## Nucleoside diphosphate kinase (nme4.S), Xenopus laevis

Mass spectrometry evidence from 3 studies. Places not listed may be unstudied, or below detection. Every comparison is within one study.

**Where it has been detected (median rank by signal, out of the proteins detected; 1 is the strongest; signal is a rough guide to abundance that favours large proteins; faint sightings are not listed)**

animal cap blastomeres; #430 of 740 (1 study)
oocytes; #1200 of 5100 (1 study)

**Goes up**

Xenopus laevis A6-MCI kidney epithelial cells (inducible Multicilin) | dexamethasone (48 h) vs not induced | 2.1-fold (n=3)
Xenopus laevis A6-MCI kidney epithelial cells (inducible Multicilin) | dexamethasone (72 h) vs not induced | 2.6-fold (n=3)